# Q2KIU3 – Protein HP-25 homolog 2, Bos taurus

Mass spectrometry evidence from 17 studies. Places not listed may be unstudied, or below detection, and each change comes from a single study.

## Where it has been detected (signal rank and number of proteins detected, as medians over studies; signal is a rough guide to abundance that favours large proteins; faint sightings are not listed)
* blood plasma [no. 27 of 220 (2 studies, 26 to 28)]
* vitreous humor [no. 140 of 1200 (1 study)]
* testis [no. 340 of 4400 (1 study)]
* foodcrust [no. 97 of 230 (1 study)]
* corpus luteum [no. 270 of 1700 (1 study)]
* milk (Bos mutus with Bos taurus) [no. 140 of 410 (1 study)]
* milk [no. 150 of 410 (2 studies, 130 to 180)]
* liver [no. 220 of 720 (1 study)]
* kefir (microbial community with Bos taurus) [no. 180 of 390 (1 study)]
* rumen wall [no. 280 of 560 (1 study)]
* submandibular gland [no. 710 of 3100 (1 study)]
* yogurt (microbial community with Bos taurus) [no. 350 of 580 (1 study)]
* skeletal muscle [no. 500 of 940 (1 study)]
* cottage cheese (microbial community with Bos taurus) [no. 480 of 700 (1 study)]
* cumulus cells [no. 1000 of 2100 (1 study)]
* anterior pituitary [no. 1500 of 3800 (1 study)]
* kidney [no. 2200 of 5200 (1 study)]
* arcuate nucleus [no. 3000 of 4300 (1 study)]

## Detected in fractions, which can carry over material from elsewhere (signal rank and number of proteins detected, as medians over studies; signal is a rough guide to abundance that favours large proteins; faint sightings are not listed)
* fetal bovine serum, small extracellular vesicles [no. 180 of 800 (1 study)]
* ovarian cortex, decellularized extracellular matrix [no. 550 of 1900 (1 study)]

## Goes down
* small extracellular vesicles isolated by ultracentrifugation from foetal bovine serum | heat inactivation after EV depletion vs no heat inactivation | 3.1× (n=3)
* small extracellular vesicles isolated by ultracentrifugation from foetal bovine serum | heat inactivation after EV depletion vs heat inactivation before EV depletion | 4.8× (n=3)